**Glycine max LOC100780585 – Enoyl reductase (ER) domain-containing protein**

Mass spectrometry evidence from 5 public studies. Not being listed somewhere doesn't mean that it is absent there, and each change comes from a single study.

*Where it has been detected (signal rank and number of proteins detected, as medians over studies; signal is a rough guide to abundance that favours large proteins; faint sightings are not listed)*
* leaf (Glycine max with Tetranychus urticae)  rank 120 of 840 (1 study)
* leaf  rank 240 of 1800 (4 studies, 160 to 330)
* root  rank 3800 of 5500 (1 study)